Title: Caenorhabditis elegans E3 ubiquitin-protein ligase PPP1R11 (C07H6.2) [Q95YE7]

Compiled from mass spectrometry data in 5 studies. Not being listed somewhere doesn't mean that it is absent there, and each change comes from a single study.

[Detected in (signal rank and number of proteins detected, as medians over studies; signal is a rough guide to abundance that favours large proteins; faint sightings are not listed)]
- whole body	rank 2600 of 5100 (3 studies, 2600 to 3500)

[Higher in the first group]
- UV-B (60 mJ/cm2, 6 h) vs mock treatment [whole L1 larvae of Caenorhabditis elegans (wild type N2)]: 1.7-fold (n=5)
- UV-B (60 mJ/cm2, 6 h) vs mock treatment [whole L1 larvae of Caenorhabditis elegans lin-52(n771) mutants]: 2.2-fold (n=5)
- added Sip1 vs no added chaperone [soluble fraction of lysate from non-synchronized hsp-17 deletion Caenorhabditis elegans heated at 37 °C]: 1.7-fold (n=4)
- day 5 vs day 1 of adulthood, wild type [whole adult C. elegans worms]: 2.4-fold (n=4)
- daf-2(e1370) vs wild type, both at day 15 of adulthood [whole adult C. elegans worms]: 2.1-fold (n=4)